# ybiJ, Uncharacterized protein YbiJ in Escherichia coli

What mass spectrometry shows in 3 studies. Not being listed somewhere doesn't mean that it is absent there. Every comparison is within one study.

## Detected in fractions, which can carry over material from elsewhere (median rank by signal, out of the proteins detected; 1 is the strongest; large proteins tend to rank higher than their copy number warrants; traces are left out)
- cultured cells, insoluble fraction: rank 540 of 2100 (1 study)

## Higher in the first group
- uropathogenic Escherichia coli CFT073 cells grown in MOPS glucose minimal medium; aerobic vs anaerobic growth, wild type: 8.9-fold (n=3)
- soluble fraction of E. coli delta metC cells grown in minimal medium to stationary phase; Resc4 expression vs natural metC expression: 2.3-fold (n=3)

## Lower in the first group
- Escherichia coli K-12 MG1655 cells grown in Gutnick minimal medium and nitrogen-starved for 24 h; sdsR deletion vs wild type: 2.2-fold (n=3)